# yjdH – Uncharacterized protein YjdH, Bacillus subtilis [O31649]

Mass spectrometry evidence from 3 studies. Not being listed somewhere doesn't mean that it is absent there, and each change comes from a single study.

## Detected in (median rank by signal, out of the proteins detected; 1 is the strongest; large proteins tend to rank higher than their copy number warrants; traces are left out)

* spores: no. 91 of 1300 (1 study)
* endospores: no. 33 of 140 (1 study)
* spores and germinating cells: no. 720 of 1500 (1 study)

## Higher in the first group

* moderate high-pressure superdormant spores vs initial dormant spores [spores of Bacillus subtilis strain PS533]: 1.8× (n=4)